Title: Exported protein 1 (PF3D7_1121600) in Plasmodium falciparum [Q8IIF0]

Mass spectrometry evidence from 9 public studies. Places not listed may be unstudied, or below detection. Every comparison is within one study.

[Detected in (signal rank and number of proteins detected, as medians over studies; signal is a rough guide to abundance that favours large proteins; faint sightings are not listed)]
* gametocytes — no. 33 of 4300 (1 study)
* asexual blood stage (Plasmodium falciparum with Homo sapiens) — no. 94 of 5900 (1 study)
* cultured cells — no. 110 of 3500 (3 studies, 15 to 330)
* cultured cells (Plasmodium falciparum with Homo sapiens) — no. 170 of 2500 (1 study)
* stage V gametocytes — no. 1100 of 2300 (1 study)

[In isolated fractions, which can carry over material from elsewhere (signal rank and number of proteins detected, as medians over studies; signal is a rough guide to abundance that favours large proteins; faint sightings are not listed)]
* gametocytes, 25-35% sucrose fraction — no. 65 of 1600 (1 study)
* gametocytes, 45-60% sucrose fraction — no. 140 of 1700 (1 study)
* gametocytes, 35-45% sucrose fraction — no. 210 of 1700 (1 study)

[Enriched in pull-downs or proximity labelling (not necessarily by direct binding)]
* probe 1590 pull-down vs DMSO control [probe pull-downs from saponin-freed Plasmodium falciparum 3D7 blood-stage parasites]: quantified only in probe 1590 (n=3)
* probe 1591 pull-down vs DMSO control [probe pull-downs from saponin-freed Plasmodium falciparum 3D7 blood-stage parasites]: quantified only in probe 1591 (n=3)
* PfSAMS-GFP-BirA pull-down vs wild-type NF54 control pull-down [streptavidin pull-downs from schizont-stage Plasmodium falciparum NF54 parasites cultured in human erythrocytes]: quantified only in PfSAMS BioID (n=3)